**ANKRD22, Ankyrin repeat domain 22 in Sus scrofa**

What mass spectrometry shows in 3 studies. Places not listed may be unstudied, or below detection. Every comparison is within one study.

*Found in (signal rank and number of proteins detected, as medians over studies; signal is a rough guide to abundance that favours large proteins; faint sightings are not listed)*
proximal colon — rank 580 of 3500 (1 study)
distal colon — rank 600 of 3200 (1 study)
cecum — rank 670 of 3500 (1 study)
stomach fundus — rank 780 of 2400 (1 study)
ileum — rank 950 of 3300 (1 study)
stomach pylorus — rank 1200 of 3000 (1 study)
pancreatic ductal organoids — rank 2100 of 8300 (1 study)
duodenum — rank 1500 of 3500 (1 study)
jejunum — rank 1800 of 3500 (1 study)
lung — rank 3000 of 6100 (1 study)

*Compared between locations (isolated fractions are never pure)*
jejunum vs proximal colon [gastrointestinal mucus of adult pig]: 1.5x lower (n=3)